ZNF510 Zinc finger protein 510 in Homo sapiens

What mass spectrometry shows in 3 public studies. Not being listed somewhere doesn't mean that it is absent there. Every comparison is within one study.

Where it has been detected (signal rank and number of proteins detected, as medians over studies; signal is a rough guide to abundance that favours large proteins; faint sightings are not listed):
- neutrophils [#2000 of 5000 (1 study)]

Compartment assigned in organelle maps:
- nucleus [NCI-H1975 cells, NCI-H727 cells]

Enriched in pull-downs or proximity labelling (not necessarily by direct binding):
- Sec61b pull-downs from human HEK293 cells | wild-type Sec61b pull-down vs control pull-down | 4.9x (n=2)
- Sec61b pull-downs from human HEK293 cells | wild-type Sec61b pull-down with ER stress-inducing drug vs control pull-down | 6.7x (n=2)